MED18 (Mediator of RNA polymerase II transcription subunit 18), Homo sapiens

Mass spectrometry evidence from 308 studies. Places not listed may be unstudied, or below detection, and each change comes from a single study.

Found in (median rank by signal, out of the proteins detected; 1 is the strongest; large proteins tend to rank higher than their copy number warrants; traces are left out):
Hep3B2.1-7 cells [no. 1700 of 6600 (1 study)]
MAST109 cells [no. 2500 of 8700 (1 study)]
A431 cells [no. 2500 of 7900 (3 studies, 1900 to 3100)]
Flp-In 293 cells [no. 2500 of 7700 (1 study)]
KM12SM cells [no. 2400 of 6700 (1 study)]
Mast97 cells [no. 2800 of 8700 (1 study)]
neural progenitor cells [no. 2600 of 7300 (3 studies, 2100 to 3400)]
KCNR cells [no. 2900 of 8700 (1 study)]
RCC4 cells [no. 2500 of 6300 (1 study)]
HK-2 cells [no. 2100 of 4600 (2 studies, 1900 to 2400)]
prostate cancer cells [no. 3300 of 9600 (1 study)]
hESC-derived organoids [no. 2800 of 7200 (1 study)]
SNU-C5 cells (Homo sapiens with Escherichia coli) [no. 3200 of 9100 (1 study)]
colon cancer cells [no. 2700 of 6100 (1 study)]
A2780 cells [no. 3000 of 7300 (1 study)]
SNU-C5 cells [no. 3100 of 8000 (1 study)]
medulloblastoma [no. 3200 of 8200 (1 study)]
medulloblastoma tumor [no. 3200 of 8300 (1 study)]
neurons [no. 2700 of 5800 (1 study)]
KM12C cells [no. 3000 of 6800 (1 study)]
colorectal cancer organoids [no. 2900 of 6400 (1 study)]
double-positive cells [no. 2800 of 5800 (1 study)]
OECM-1 cells [no. 3000 of 6700 (1 study)]
HT-1080 cells [no. 2700 of 5000 (1 study)]
MV4-11 cells [no. 3200 of 7000 (4 studies, 1700 to 5600)]
H460 cells [no. 3100 of 6500 (1 study)]
U1 cells (Homo sapiens with Human immunodeficiency virus 1) [no. 3000 of 6400 (1 study)]
Ramos cells [no. 3100 of 6700 (2 studies, 2200 to 4000)]
A549 cells (Homo sapiens with Influenza A virus) [no. 3300 of 7300 (2 studies, 3000 to 3600)]
H1299 cells [no. 3400 of 7500 (2 studies, 2800 to 4000)]
SK-MEL-147 cells [no. 3500 of 8000 (1 study)]
U937 cells [no. 3200 of 6400 (3 studies, 1400 to 4700)]
A673 cells [no. 3100 of 6300 (1 study)]
HEK293 Flp-In cells [no. 3600 of 8400 (1 study)]
Jurkat cells [no. 3300 of 6800 (9 studies, middle half 1900 to 4000)]
AC16 cells [no. 3200 of 6500 (2 studies, 3000 to 3400)]
pluripotent stem cells [no. 3000 of 5600 (1 study)]
Merkel cell carcinoma xenograft tumor (Homo sapiens with Mus musculus) [no. 4100 of 11000 (1 study)]
keratinocytes [no. 2800 of 4900 (1 study)]
neural stem cells [no. 3700 of 8400 (2 studies, 3200 to 4200)]
cerebral organoids [no. 3600 of 7700 (2 studies, 3400 to 3800)]
HAP1 cells [no. 3400 of 7100 (9 studies, middle half 2900 to 3900)]
MOLT-4 cells [no. 3200 of 6100 (1 study)]
SNU-423 cells [no. 3300 of 6600 (1 study)]
LPS141 cells [no. 3400 of 6600 (1 study)]
peripheral blood mononuclear cells [no. 3200 of 5900 (2 studies, 2900 to 3500)]
limbal epithelial stem cells [no. 2700 of 4100 (1 study)]
PC-3 cells [no. 3700 of 7600 (3 studies, 2600 to 4800)]
SH-SY5Y cells [no. 3800 of 8000 (10 studies, middle half 3400 to 4200)]
induced pluripotent stem cells [no. 3700 of 7800 (8 studies, middle half 3100 to 4600)]
embryonic stem cells [no. 4000 of 9000 (3 studies, 3000 to 5300)]
AGS cells [no. 3400 of 6500 (2 studies, 2500 to 4400)]
QBI-293 cells [no. 3600 of 7000 (1 study)]
MEG-01 cells [no. 3700 of 7300 (2 studies, 3400 to 3900)]
A375R cells [no. 3200 of 5600 (1 study)]
H441 cells [no. 3800 of 7700 (2 studies, 3700 to 3900)]
SK-OV-3 cells [no. 3000 of 4800 (1 study)]
EBC-1 cells [no. 3600 of 7100 (1 study)]
HMy2.C1R cells [no. 3800 of 7700 (1 study)]
OCI-AML2 cells [no. 2900 of 4400 (1 study)]
HEK293T cells [no. 3700 of 7000 (20 studies, middle half 3200 to 3900)]
MFM223 and MDA-MB-231 cells [no. 3700 of 6900 (1 study)]
K562 cells [no. 3700 of 7100 (9 studies, middle half 3500 to 4400)]
BLM cells [no. 3900 of 7700 (1 study)]
OCI-AML3 cells [no. 3200 of 5100 (2 studies, 2300 to 4000)]
mesangial cells [no. 3700 of 6800 (1 study)]
A549 cells [no. 4000 of 8000 (7 studies, 3000 to 5100)]
KYSE-270 cells [no. 4100 of 8300 (1 study)]
H9 embryonic stem cells [no. 3000 of 4600 (1 study)]
pancreatic cancer cells [no. 3600 of 6300 (1 study)]
SUM159PT cells [no. 3600 of 6400 (1 study)]
induced hepatocytes [no. 3500 of 5900 (1 study)]
umbilical vein endothelial cells [no. 3600 of 6200 (2 studies, 3400 to 3700)]
THP-1 cells [no. 3500 of 6000 (3 studies, 3500 to 3600)]
induced neurons [no. 4100 of 8100 (2 studies, 2500 to 5700)]
SaOS-2 cells [no. 3300 of 5400 (2 studies, 2100 to 4600)]
NCI-H1975 cells [no. 4100 of 7900 (1 study)]
22Rv1 cells [no. 3400 of 5500 (4 studies, 1600 to 4600)]
kidney [no. 3700 of 6400 (1 study)]
HCT-15 cells [no. 3400 of 5400 (1 study)]
LP-1 cells [no. 4100 of 8100 (1 study)]
embryoid bodies [no. 3900 of 7200 (1 study)]
HCT116 cells [no. 3900 of 7200 (13 studies, middle half 3300 to 4300)]
HLE-B3 cells [no. 3100 of 4600 (1 study)]
OPM-2 cells [no. 4200 of 8100 (1 study)]
DAOY cells [no. 3900 of 7000 (1 study)]
cancer cell lines [no. 3900 of 6900 (2 studies, 3800 to 3900)]
MIA PaCa-2 cells [no. 4300 of 8600 (1 study)]
BT-549 cells [no. 3600 of 5900 (2 studies, 3100 to 4000)]
SKOV3-IP1 cells [no. 3700 of 6300 (1 study)]
MDA-MB-231 cells [no. 4000 of 7300 (8 studies, middle half 3200 to 4100)]
leukemic stem/progenitor cells [no. 4100 of 7800 (1 study)]
iPSC-derived dopaminergic neurons [no. 4400 of 8800 (1 study)]
brain endothelial cells [no. 4300 of 8500 (1 study)]
SK-MEL-2 cells [no. 4200 of 8000 (1 study)]
trophectoderm-like cells [no. 4400 of 8600 (1 study)]
K029A cells [no. 3900 of 6600 (1 study)]
kidney endothelial cells [no. 4400 of 8500 (1 study)]
MCF10A cells [no. 4100 of 7300 (3 studies, 3300 to 4500)]
HaCaT cells [no. 4000 of 7100 (2 studies, 3900 to 4100)]
MCF-7 cells [no. 4000 of 7000 (10 studies, middle half 3500 to 4300)]
KM12 cells [no. 3900 of 6700 (1 study)]
PANC-1 cells [no. 4200 of 7800 (3 studies, 3600 to 4400)]
CD8+ CAR-T cells [no. 3800 of 6400 (1 study)]
Huh7 cells (Homo sapiens with SARS coronavirus) [no. 3900 of 6500 (1 study)]
melanoma cells [no. 4200 of 7400 (1 study)]
A375 cells [no. 4200 of 7400 (6 studies, 3800 to 4500)]
LS180 cells [no. 5000 of 11000 (1 study)]
T-ALL cells [no. 4200 of 7500 (1 study)]
HMC3 cells [no. 4400 of 8100 (2 studies, 3600 to 5100)]
skin organoid epidermis [no. 4100 of 7100 (1 study)]
glioblastoma cells [no. 4500 of 8700 (2 studies, 3300 to 5800)]
cancer-associated fibroblasts [no. 3900 of 6400 (1 study)]
DLD-1 cells [no. 4600 of 8900 (3 studies, 1800 to 5800)]
lung endothelial cells [no. 4500 of 8500 (1 study)]
U2OS cells [no. 4300 of 7400 (9 studies, middle half 3400 to 4500)]
SK-MEL-28 cells [no. 5100 of 11000 (1 study)]
T47D cells [no. 3800 of 5900 (3 studies, 2600 to 4000)]
HepG2 cells [no. 4500 of 8200 (5 studies, 3200 to 5700)]
giant cell tumor of bone cells [no. 4200 of 7000 (1 study)]
HaCaT cells (Homo sapiens with Human alphaherpesvirus 1) [no. 3800 of 5800 (1 study)]
CD4+ T cells [no. 4400 of 7700 (2 studies, 4000 to 4800)]
gastric cancer cell lines [no. 4400 of 7500 (1 study)]
HEL cells [no. 3700 of 5500 (1 study)]
TEX cells [no. 4200 of 6800 (1 study)]
SW620 cells [no. 4300 of 7300 (2 studies, 3400 to 5300)]
HEK293 cells [no. 4300 of 7300 (21 studies, middle half 3600 to 4500)]
Hs 578T cells [no. 3800 of 5500 (1 study)]
N/TERT-1 keratinocytes [no. 4200 of 6900 (1 study)]
iPSC-derived cardiomyocytes [no. 5300 of 11000 (1 study)]
JJN-3 cells [no. 4700 of 8400 (1 study)]
PSN1 cells [no. 4800 of 8900 (1 study)]
aortic endothelial cells [no. 4700 of 8600 (1 study)]
LX-2 cells [no. 4400 of 7300 (2 studies, 4300 to 4500)]
HUVEC [no. 4700 of 8500 (3 studies, 4400 to 5500)]
RC-K8 cells [no. 4600 of 7800 (1 study)]
breast tumor [no. 4200 of 6700 (1 study)]
MelJuSo cells [no. 4200 of 6700 (1 study)]
Huh7 cells (Homo sapiens with MERS coronavirus) [no. 4300 of 6900 (1 study)]
articular chondrocytes [no. 4400 of 7200 (1 study)]
osteosarcoma cells [no. 4400 of 7100 (1 study)]
SW480 cells [no. 4600 of 7900 (5 studies, 3300 to 6100)]
mobilized peripheral blood CD34+ cells [no. 4800 of 8300 (1 study)]
A549-hACE2 cells (Homo sapiens with Severe acute respiratory syndrome coronavirus 2) [no. 4300 of 6700 (1 study)]
A549-hACE2 cells [no. 4300 of 6700 (1 study)]
BT-474 cells [no. 4100 of 6100 (3 studies, 2500 to 4400)]
NALM-6 cells [no. 4700 of 8100 (1 study)]
lymphoma cell lines [no. 5000 of 9100 (1 study)]
endothelial colony forming cells [no. 4800 of 8300 (1 study)]
RKO cells [no. 4500 of 7300 (1 study)]
telencephalic organoids [no. 4100 of 5900 (1 study)]
DU145 cells [no. 4100 of 6000 (1 study)]
cardiac endothelial cells [no. 4900 of 8400 (1 study)]
IMR-90 cells [no. 4600 of 7500 (1 study)]
Huh7 cells [no. 4600 of 7500 (8 studies, middle half 4300 to 4800)]
bone marrow mesenchymal stem cells [no. 4500 of 7100 (1 study)]
MM.1S cells [no. 4500 of 7000 (3 studies, 3400 to 4900)]
TIG-3 cells [no. 4400 of 6700 (1 study)]
NCI-H929 cells [no. 4900 of 8500 (1 study)]
T-REx-293 cells [no. 5100 of 8900 (1 study)]
NCI-H2030 cells [no. 4200 of 6200 (1 study)]
colon organoids [no. 4600 of 7500 (1 study)]
SK-N-BE(2) cells [no. 4700 of 7600 (1 study)]
LNCaP cells [no. 4400 of 6600 (3 studies, 4200 to 5500)]
liver endothelial cells [no. 4900 of 8400 (1 study)]
1321N1 cells [no. 5600 of 11000 (1 study)]
LM2 cells [no. 4500 of 7100 (1 study)]
OCI-Ly1 cells [no. 4800 of 7900 (1 study)]
293T cells [no. 4700 of 7600 (1 study)]
BE(2)-C cells [no. 4700 of 7400 (1 study)]
SW1463 cells [no. 5100 of 8600 (1 study)]
fibroblasts (Homo sapiens with Murine respirovirus) [no. 4700 of 7300 (1 study)]
glioma stem cells [no. 5100 of 8500 (2 studies, 4400 to 5800)]
iPSC-derived neuronal cells [no. 4800 of 7600 (1 study)]
kidney tubular epithelial cells [no. 5300 of 9200 (1 study)]
HT-29 cells [no. 5300 of 9100 (3 studies, 4100 to 5300)]
1BR3-hTERT cells [no. 4700 of 7400 (1 study)]
293T cells (Homo sapiens with Severe acute respiratory syndrome coronavirus 2) [no. 4800 of 7600 (1 study)]
OV81.2 cells [no. 4700 of 7200 (1 study)]
blood outgrowth endothelial cells [no. 5100 of 8300 (1 study)]
ovarian tumor [no. 5300 of 8900 (1 study)]
fibroblasts [no. 4900 of 7500 (2 studies, 4800 to 5100)]
foreskin fibroblasts [no. 4900 of 7200 (1 study)]
NB1 cells [no. 5300 of 8300 (2 studies, 4500 to 6000)]
Huh7 cells (Homo sapiens with Severe acute respiratory syndrome coronavirus 2) [no. 5000 of 7600 (1 study)]
pancreatic islets [no. 4800 of 6900 (1 study)]
valve interstitial cells [no. 5100 of 7600 (1 study)]
COR-L24 cells [no. 5400 of 8500 (1 study)]
GAMG cells [no. 5000 of 7400 (1 study)]
osteoblasts [no. 4900 of 7100 (1 study)]
A-498 cells [no. 5100 of 7400 (1 study)]
lung [no. 5800 of 9800 (2 studies, 5700 to 6000)]
cholangiocytes [no. 5100 of 7500 (1 study)]
colorectal tumor [no. 6000 of 10000 (1 study)]
MDA-MB-468 cells [no. 6200 of 11000 (1 study)]
LS1034 cells [no. 5500 of 7900 (1 study)]
SU.86.86 cells [no. 5500 of 7900 (1 study)]
NCI-H660 cells [no. 6200 of 9500 (1 study)]
iPSC-derived macrophages [no. 6300 of 9100 (1 study)]

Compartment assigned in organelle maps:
nucleus [NCI-H727 cells]
cytosol (UniProt gives nucleus) [SGBS preadipocytes]

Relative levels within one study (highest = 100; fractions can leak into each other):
HuH-6 cells 100, HLF cells 87, HLE cells 86, HepG2 cells 65, down to SNU-387 cells 18
Huh-6 cells 100, HLF cells 86, HLE cells 86, HepG2 cells 64, down to PH5CM-LTb1 cells 17

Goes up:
BRAF-inhibitor-resistant human A375R melanoma cells selected with PLX4032 vs human A375 melanoma cells; BRAF-inhibitor-resistant A375R vs parental A375, both DMSO-treated: 1.8-fold (n=4)
human ASC/TERT1 adipose-derived mesenchymal stem cells carrying a control shRNA vector; osteogenic induction for 14 days vs growth medium (day 0), control shRNA cells: 1.8-fold (n=3)
cultured human cells; covalent PIN1 inhibitor CL41 vs DMSO: 1.3-fold (n=2)
embryoid bodies differentiated from human hi12 iPSCs vs human hi12 induced pluripotent stem cells; embryoid bodies vs iPSCs: 1.3-fold (n=3)
embryoid bodies differentiated from human HS980 embryonic stem cells vs human HS980 embryonic stem cells; embryoid body differentiation vs undifferentiated stem cells: 1.4-fold (n=3)
human HAP1 cells; USP18 knockout vs wild type, both treated with IFN: 1.6-fold (n=3)
human HEK293T cells; cysteine-free medium vs complete medium (24 h): 1.7-fold (n=4)
human Ff-I01 iPSCs differentiated into hepatocyte-like cells in 2D culture; day 4 of differentiation vs day 0 iPSCs: 1.5-fold (n=2)
human Ff-I01 iPSCs differentiated into hepatocyte-like cells in 2D culture; day 7 of differentiation vs day 0 iPSCs: 1.5-fold (n=3)
human K029A melanoma cells; chronic BRAF-inhibitor resistant vs parental, both DMSO-treated: 1.4-fold (n=3)
lung tissue of non-small cell lung cancer patients; lung tumor vs normal tumor-adjacent tissue: 1.6-fold (n=25)
human MIA PaCa-2 pancreatic cancer cells; hydroxychloroquine vs water control: quantified only in HCQ (n=3)
human pancreatic ductal adenocarcinoma cells; sotorasib (5 days) vs DMSO: 1.6-fold (n=3)
human SH-SY5Y neuroblastoma cells; differentiated vs undifferentiated, wild type: 1.8-fold (n=3)

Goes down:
10-week cortical organoids differentiated from human induced pluripotent stem cells vs human induced pluripotent stem cells (UCLiOO017-A-1 line); cortical organoids (IDMA medium) vs undifferentiated iPSCs: quantified only in iPSC (n=3)
human HCCLM3 hepatocellular carcinoma cells; TGFB1 (10 ng/mL, 48 h) vs untreated: 2.3-fold (n=3)
human HMC3 microglial cells; narciclasine (24 h) vs DMSO: 1.7-fold (n=3)
human iPSC-derived endothelial cells vs human induced pluripotent stem cells; iPSC-derived endothelial cells (day 21) vs undifferentiated iPSCs: quantified only in iPSC (n=3)
human MCF-7 breast cancer cells FACS-sorted from 3D spheroids; co-culture with neural progenitor cells vs spheroids alone: 1.9-fold (n=4)
human MDA-MB-231 breast cancer cells; palbociclib (7 days) vs DMSO, in serum-containing medium: 1.5-fold (n=2)
human MDA-MB-231 breast cancer cells; palbociclib (7 days) vs DMSO, serum-free medium for the last 24 h: 1.4-fold (n=3)
human SK-N-BE2 neuroblastoma cells expressing Cas9; MPP8 knockout vs non-targeting control: 1.6-fold (n=3)
tissue-engineered human veins; reconditioning with whole blood vs decellularized: 1.6-fold (n=15)

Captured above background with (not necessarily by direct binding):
anti-HA pull-downs from human cultured cells arrested in mitosis with nocodazole and treated with BI-2536; PLK1-3HA pull-down vs control pull-down: 5.2-fold (n=6)
BioID streptavidin pull-downs of BirA*-GR from human Flp-In T-REx 293 cells vs streptavidin pull-downs of BirA* control from human Flp-In T-REx 293 cells; BirA*-GR pull-down vs BirA* alone, both with dexamethasone: quantified only in GR Dex (n=2)
streptavidin pull-downs from human HCT116 cells; base-edited endogenous p53-BirA* fusion vs uncut T2A-BirA* cells (no guide RNA): quantified only in p53-BirA* fusion (n=3)
anti-IgG, anti-CXXC1 and anti-SETD1 immunoprecipitations from human multiple myeloma cells; CXXC1 pull-down vs IgG control: quantified only in CXXC1 IP (n=4)
anti-HA pull-downs of the chromatin fraction from human U2OS SPT6-AID cells; HA-RPB3 pull-down vs untagged control pull-down: quantified only in HA-RPB3 control (n=3)

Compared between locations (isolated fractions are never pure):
Homo sapiens CD4+ T cells; nucleus vs cytosol, resting cells: 2-fold higher (n=3)
Homo sapiens foreskin fibroblasts; nuclear vs cytoplasmic fraction, mock-infected: 10-fold higher (n=3)
Homo sapiens HEK293F cells; nuclear fraction vs cytoplasmic fraction: quantified only in nucleus input (n=4)
Homo sapiens; HepG2 cells vs PH5CH hepatocytes: 1.9-fold higher (n=3)
Homo sapiens; HLE cells vs PH5CH hepatocytes: 2.5-fold higher (n=3)